# Vps13d, Vacuolar protein sorting 13 homolog D, Rattus norvegicus

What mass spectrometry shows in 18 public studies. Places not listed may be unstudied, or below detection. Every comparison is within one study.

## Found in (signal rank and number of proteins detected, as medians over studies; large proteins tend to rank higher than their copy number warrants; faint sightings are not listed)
spinal cord	no. 1300 of 6700 (2 studies, 450 to 2100)
frontal cortex	no. 1200 of 5800 (2 studies, 450 to 1900)
hippocampus	no. 2200 of 6800 (4 studies, 480 to 3700)
left ventricle	no. 2100 of 5400 (1 study)
right ventricle	no. 2200 of 5300 (1 study)
left atrium	no. 2300 of 5600 (1 study)
right atrium	no. 2400 of 5700 (1 study)
prostate	no. 2000 of 3900 (1 study)
neurointermediate lobe of pituitary	no. 3100 of 7400 (2 studies, 1800 to 4400)
heart left ventricle	no. 2200 of 3400 (1 study)
medial prefrontal cortex	no. 2600 of 4500 (1 study)
nucleus accumbens	no. 2800 of 4600 (1 study)
heart	no. 3200 of 5500 (2 studies, 2600 to 3700)
INS-1E cells	no. 5100 of 10000 (1 study)
kidney	no. 4900 of 7600 (2 studies, 4200 to 5500)

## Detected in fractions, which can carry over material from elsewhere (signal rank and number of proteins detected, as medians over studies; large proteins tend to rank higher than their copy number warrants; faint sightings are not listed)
frontal cortex, synaptosomes	no. 360 of 6700 (1 study)
brain, synaptic vesicles	no. 720 of 3200 (1 study)

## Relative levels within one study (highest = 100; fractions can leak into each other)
fractions of INS-1E cells: membranes 100, whole 49, nucleus 39, cytoplasm 32

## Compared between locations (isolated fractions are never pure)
cytoplasm vs total lysate, in Rattus norvegicus INS-1E cells: 2x lower (n=3)
membrane fraction vs total lysate, in Rattus norvegicus INS-1E cells: 1.7x higher (n=3)